## Them6 – Protein THEM6, Cricetulus griseus

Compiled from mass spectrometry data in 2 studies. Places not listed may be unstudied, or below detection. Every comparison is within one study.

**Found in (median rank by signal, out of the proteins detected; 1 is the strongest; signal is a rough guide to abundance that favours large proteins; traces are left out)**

  CHO-K1GS cells | #1400 of 4700 (1 study)
  CHO-K1 cells | #1700 of 3700 (2 studies, 1600 to 1800)

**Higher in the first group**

  stationary phase (168 h) vs exponential growth phase (96 h) — non-antibody-producing CHO-K1GS cells grown in shake-flask culture — 1.6x (n=4)